**dynamin GTPase (LOC103637796) in Zea mays [A0A1D6NRA8]**

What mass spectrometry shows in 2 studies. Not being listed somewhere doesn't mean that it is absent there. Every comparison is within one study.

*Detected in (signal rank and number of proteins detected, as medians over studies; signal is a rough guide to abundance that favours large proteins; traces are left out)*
- root | rank 3600 of 5200 (1 study)

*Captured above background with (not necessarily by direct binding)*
- BAM1D-TurboID pull-down vs LTI6A-TurboID control pull-down, in streptavidin pull-downs from shoot apices of maize plants treated with biotin: 3.6-fold (n=3)
- BAM1D-TurboID pull-down vs non-transgenic pull-down, in streptavidin pull-downs from shoot apices of maize plants treated with biotin vs streptavidin pull-downs from shoot apices of maize non-transgenic plants treated with biotin: 8-fold (n=3)